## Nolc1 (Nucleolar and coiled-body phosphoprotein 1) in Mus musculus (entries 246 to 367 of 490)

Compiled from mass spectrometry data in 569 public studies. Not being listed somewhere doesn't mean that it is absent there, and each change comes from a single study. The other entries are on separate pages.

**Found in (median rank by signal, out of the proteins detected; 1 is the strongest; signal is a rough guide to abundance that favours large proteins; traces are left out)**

heart: #2700 of 4900 (11 studies, middle half 2200 to 3400)
olfactory bulb: #2400 of 3600 (3 studies, 1500 to 4100)
sciatic nerve: #3400 of 7000 (3 studies, 3400 to 3500)
subcutaneous adipose tissue: #3400 of 6200 (2 studies, 2200 to 4600)
cultured microglia: #3600 of 7000 (1 study)
hippocampal neurons: #3700 of 7300 (2 studies)
Hoxb8-derived macrophages: #2900 of 4300 (1 study)
alveolar macrophages: #2800 of 4000 (1 study)

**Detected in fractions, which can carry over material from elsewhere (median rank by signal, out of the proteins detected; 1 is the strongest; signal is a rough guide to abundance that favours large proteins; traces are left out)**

pluripotent stem cells, chromatin: #52 of 5600 (1 study)
MH-S cells, extracellular vesicles: #56 of 4300 (1 study)
C2C12 cells, nucleus: #81 of 5800 (1 study)
embryonic stem cells, chromatin: #74 of 3400 (6 studies, 18 to 180)
embryonic stem cells, nuclear extract: #96 of 3200 (2 studies, 65 to 130)
embryonic stem cells, acid-extracted histones: #59 of 1200 (1 study)
forebrain excitatory neurons, nucleus: #90 of 2100 (1 study)
embryonic stem cells, nucleus: #150 of 4200 (3 studies, 35 to 420)
early differentiated embryonic stem cells, chromatin: #210 of 4200 (1 study)
iKras PDAC cells, RNA-bound proteins (OOPS interface): #160 of 2200 (1 study)
epiblast stem cells, chromatin: #220 of 4000 (1 study)
MC38 cells, culture medium: #160 of 1800 (1 study)
brain, RNA-bound proteins (XRNAX): #110 of 670 (1 study)
embryonic stem cells, mitotic chromosomes: #280 of 3100 (1 study)
leptotene/zygotene spermatocytes, chromatin: #210 of 1700 (1 study)
hepatic stellate cells, membranes: #320 of 3900 (1 study)
cytotoxic T cells, culture medium: #180 of 1000 (1 study)
liver, nucleus: #320 of 2800 (1 study)
mesothelial cells, cytosol: #400 of 4200 (1 study)
RAW264.7 cells, extracellular vesicles: #190 of 930 (1 study)
liver, pericentric heterochromatin: #290 of 2100 (1 study)
brain, nucleus: #380 of 3100 (1 study)
pachytene/diplotene/diakinesis spermatocytes, chromatin: #340 of 2000 (1 study)
liver, post-nuclear supernatant: #480 of 3800 (1 study)
bone marrow, membranes: #730 of 8500 (1 study)
bone marrow, cytoplasm: #680 of 7300 (1 study)
mesothelial cells, membranes: #620 of 6000 (1 study)
prostate dorsolateral lobe, extracellular matrix: #280 of 1200 (1 study)
small intestinal epithelial cells, membranes: #700 of 6400 (1 study)
embryonic stem cells, cytosol: #550 of 3300 (1 study)
small intestinal epithelial cells, cytosol: #710 of 4900 (1 study)
stem cells, chromatin: #670 of 4300 (1 study)
RAW264.7 cells, phagosomes: #560 of 2800 (1 study)
pancreatic cancer cells, culture medium: #630 of 2800 (1 study)
hepatic stellate cells, cytosol: #670 of 3100 (1 study)
liver, nuclear extract: #1100 of 6500 (1 study)
brain, pericentric heterochromatin: #850 of 2800 (1 study)
retina outer nuclear layer, outer nuclear layer: #930 of 3200 (1 study)
kidney, nuclear extract: #1700 of 7200 (1 study)

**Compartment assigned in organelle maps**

nucleus, including nuclear pore complex: cortical neurons
nuclear pore complex/nuclear: primary neurons

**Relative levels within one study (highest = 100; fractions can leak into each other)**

blastocyst 100, morula 59, 4-cell embryo 15, 8-cell embryo 15
morula 100, blastocyst 96, 8-cell embryo 67, 4-cell embryo 35, down to MII oocytes 10
BV-2 cells 100, microglia 47, cultured microglia 10
liver 100, small intestine 78, kidney 39, large intestine 39, down to heart 18
paw skin 100, dorsal root ganglion 15, sciatic nerve 10, dorsal spinal cord 8
fractions of neural stem cells: nucleus 100, whole 14, cytosol 5
tectum 100, cerebellum 82, septum 81, striatum 77, down to hippocampus 49
fractions of 4T1 cells: large extracellular vesicles 100, 2800 g pellet 77, small extracellular vesicles 59, blebbisomes 50, down to motile vesicles 5

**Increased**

8-cell embryo vs 4-cell embryo [mouse oocytes and preimplantation embryos]: 1.8-fold (n=3)
LPS + IL-4 stimulation vs naive [primary B cells from mouse lymph nodes, activated in culture]: 3.4-fold (n=3)
activated vs naive [primary B cells from mouse lymph nodes]: 4.7-fold (n=3)
LPS and IL-4 (24 h) vs naive [CD19+ B cells sorted from lymph nodes of adult C57BL/6 mice]: 3.3-fold (n=3)
anti-CD40 (40 h) vs naive [B cells purified from lymph nodes of adult C57BL/6 mice]: 2.6-fold (n=3)
anti-CD40 + IL-4 (40 h) vs naive [B cells purified from lymph nodes of adult C57BL/6 mice]: 4.4-fold (n=3)
anti-IgM (40 h) vs naive [B cells purified from lymph nodes of adult C57BL/6 mice]: 4.5-fold (n=3)
anti-IgM + anti-CD40 (40 h) vs naive [B cells purified from lymph nodes of adult C57BL/6 mice]: 5.4-fold (n=3); this study has 2 more such comparisons
blastocyst vs full-grown oocyte [blastocysts from C57BL/6J female x PWK/PhJ male mice, cultured in vitro from 8-cell embryos vs full-grown oocytes of C57BL/6J female mice]: 12-fold (n=2)
leukemia with homozygous mutant IL7R vs control pro/pre-B cells [sorted CD45-intermediate B220-intermediate IgM-negative pro- and pre-B cell precursors from bone marrow of mice]: 1.8-fold (n=3)
12 weeks high-fat diet vs chow diet, in wild type [brown adipose tissue of mice]: 1.6-fold (n=4)
Emc3 knockout vs floxed control [brown adipose tissue of mice]: 1.7-fold (n=3)
CD3/CD28 stimulation for 48 h vs not stimulated, Foxk1 knockout [CD8+ T cells from wild-type mice]: 2.5-fold (n=4)
wild-type C. rodentium-attached cells (6 dpi) vs uninfected [EpCAM+ colonic epithelial cells sorted from distal colon of C57BL/6 mice]: 1.5-fold (n=3)
CRM12 C. rodentium-attached cells (6 dpi) vs uninfected [EpCAM+ colonic epithelial cells sorted from distal colon of C57BL/6 mice]: 1.7-fold (n=3)
CYLD-deficient vs wild-type, day 4 of reprogramming [mouse embryonic fibroblasts and early iPSC colonies during reprogramming with Yamanaka factors]: 1.8-fold (n=3)
day 3 vs day 0 of reprogramming, wild-type [mouse embryonic fibroblasts and early iPSC colonies during reprogramming with Yamanaka factors]: 1.9-fold (n=3)
day 3 vs day 0 of reprogramming, CYLD-deficient [mouse embryonic fibroblasts and early iPSC colonies during reprogramming with Yamanaka factors]: 1.8-fold (n=3)
48 h of epiblast-like cell induction vs untreated [mouse embryonic stem cells (E14TG2a) differentiated towards epiblast-like cells]: 1.7-fold (n=4)
serum/LIF steady state vs 2iL ground state [mouse E14Tg2a embryonic stem cells]: 1.5-fold (n=3)
COX10 knockout vs wild type [gastrocnemius muscle of adult male mice]: 2-fold (n=3)
Kras G12D induction (doxycycline 24 h) vs uninduced [RNA-crosslinked protein interface fraction (OOPS) of mouse iKras pancreatic ductal adenocarcinoma cells]: 1.5-fold (n=6)
LPS (6 h) vs untreated [immortalized mouse macrophages (wild type)]: 1.5-fold (n=3)
LPS (24 h) vs untreated, in MARCKS knockout cells [immortalized mouse macrophages with CRISPR MARCKS knockout]: 1.6-fold (n=3)
late 2-cell embryo vs late 1-cell embryo [mouse oocytes and preimplantation embryos]: 1.6-fold (n=3)
MYC-driven hepatocellular carcinoma (MYC on) vs normal liver (MYC off) [liver of LAP-tTA/tetO-MYC mice]: 7.4-fold (n=9)
liver-specific Lonp1 knockout vs wild type [liver of mice]: 1.6-fold (n=3)
osmotic stress (sucrose 450 mosm/L, 24 h) vs control medium, both mock transfected [mouse embryonic fibroblast (MEF) cells]: 1.7-fold (n=5)
osmotic stress (sucrose 450 mosm/L, 24 h) vs control medium, both Bpgm knockdown [mouse embryonic fibroblast (MEF) cells]: 1.6-fold (n=5)
4F mini-oocytes (day 21) vs in vivo fully grown oocytes [oocyte-like cells (mini-oocytes) induced in culture from mouse embryonic stem cells vs fully grown oocytes collected from ovaries of mice]: 2.2-fold (n=3)
8F mini-oocytes (day 21) vs in vivo fully grown oocytes [oocyte-like cells (mini-oocytes) induced in culture from mouse embryonic stem cells vs fully grown oocytes collected from ovaries of mice]: 1.7-fold (n=3)
morula vs 8-cell embryo [mouse oocytes and pre-implantation embryos, zona pellucida removed]: 3.9-fold (n=2)
24 h activation with anti-CD3/CD28 vs resting, young mice [naive CD4+ T cells purified from spleens of mice]: 3.5-fold (n=3)
RANKL vs no RANKL, both with M-CSF and arginine [preosteoclasts derived from mouse bone marrow cells cultured with M-CSF]: 2.9-fold (n=4)
Pkp2 conditional knockout vs control [right ventricle of mice]: 1.7-fold (n=5)
activated (CD11a-positive) vs control (CD11a-negative) CD4+ T cells, in P2rx7 knockout mice [flow-sorted splenic CD4+ T cells from Plasmodium chabaudi-infected mice at day 6 of infection]: 1.8-fold (n=3)
smooth muscle-specific LRP1 knockout vs wild type [superior mesenteric artery of 14-week-old mice]: quantified only in LRP1 knockout (n=4)
IL-1β and IL-23 (psoriatic) vs IL-7 alone (homeostatic) [in vitro-expanded IL-17-producing γδ T cells from mouse lymph nodes]: 1.9-fold (n=12)

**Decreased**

Myc knockout vs control [splenic follicular B cells from mice, sorted and activated in culture with anti-IgM and IL-4 for 24 h]: 2.4-fold (n=3)
quizartinib (24 h) vs untreated [mouse Ba/F3 cells expressing FLT3-ITD with the insertion in the juxtamembrane domain]: 1.5-fold (n=4)
4 weeks vs 1 week of age [brain of C57BL/6J mice]: 1.6-fold (n=9)
24 h starvation vs untreated [cultured Kras-driven mouse cancer cells (PMXS vector control line)]: 1.5-fold (n=3)
C. rodentium-attached vs non-attached cells, wild-type infection at 6 dpi [EpCAM+ colonic epithelial cells sorted from distal colon of C57BL/6 mice]: 1.4-fold (n=3)
ZNG1 mutant vs wild type, both with Beng50 [cultured mouse cells with mutant ZNG1 vs cultured mouse cells with wild-type ZNG1]: 1.8-fold (n=4)
2i + LIF medium vs serum + LIF medium [chromatin purified by SPACE from 46C mouse embryonic stem cells]: 2-fold (n=2)
50 nM rapamycin (40 h) vs DMSO in Ctu1 knockout cells [mouse EPP2 pancreatic cancer cells with doxycycline-induced Cas9]: 1.7-fold (n=5)
50 nM rapamycin (40 h) vs DMSO in Elp3 knockout cells [mouse EPP2 pancreatic cancer cells with doxycycline-induced Cas9]: 1.6-fold (n=5)
heterozygous Chchd10 mutant knock-in vs wild type [heart tissue of mice]: 1.3-fold (n=4)
day 4 neutrophils vs day 0 progenitors, control cells [neutrophils differentiated from mouse Hoxb8 cells for 4 days vs mouse Hoxb8 cell-derived progenitors, before differentiation]: 39-fold (n=3)
differentiated enterocyte-like state (Wnt inhibition with IWP-2) vs crypt-like state (Wnt stimulation with CHIR99021) [mini-gut organoids grown from mouse Lgr5+ intestinal stem cells in Matrigel]: 3.1-fold (n=3)
differentiated (Wnt inhibition, IWP-2) vs crypt-like (Wnt stimulation, CHIR99021) [mini-gut organoids grown in Matrigel from mouse Lgr5+ intestinal stem cells]: 3.1-fold (n=3)
4 weeks vs 1 week of age [kidney of C57BL/6J mice]: 1.5-fold (n=10)
postnatal day 1 vs embryonic day 15.5, wild type [whole lenses of postnatal day 1 C57BL/6J mice vs whole lenses of embryonic day 15.5 C57BL/6J mice]: 1.8-fold (n=3)
CCl4 vs olive oil control [liver of male C57BL/6 mice]: 1.3-fold (n=3)
high-fat diet vs regular chow diet, 6 months [liver of Ldlr-deficient mice]: 1.6-fold (n=6)
C26 tumour-bearing cachexia vs PBS control, both vehicle-treated [liver of adult male CD2F1 mice]: 1.6-fold (n=4)
alectinib vs DMSO [mouse lung tumor-derived cells expressing Eml4-Alk variant 1]: 2.3-fold (n=4)
brigatinib vs DMSO [mouse lung tumor-derived cells expressing Eml4-Alk variant 1]: 3.6-fold (n=4)
lorlatinib vs DMSO [mouse lung tumor-derived cells expressing Eml4-Alk variant 1]: 2.2-fold (n=4)
lorlatinib vs DMSO [mouse lung tumor-derived cells expressing Eml4-Alk variant 3]: 1.9-fold (n=4)
Neisseria OMVs (50 µg/mL, 24 h) vs PBS [mouse macrophages in culture]: 1.8-fold (n=3)
LPS (100 ng/ml, 24 h) vs untrained [macrophages differentiated in culture from mouse Hoxb8 progenitors with M-CSF]: 1.7-fold (n=4)
poly(I:C) (10 µg/ml, 24 h) vs untrained [macrophages differentiated in culture from mouse Hoxb8 progenitors with M-CSF]: 1.7-fold (n=4)
postnatal day 5 vs day 2 [oocytes isolated from mouse ovaries]: 2.3-fold (n=6)
postnatal day 15 vs day 10 [oocytes isolated from mouse ovaries]: 1.8-fold (n=6)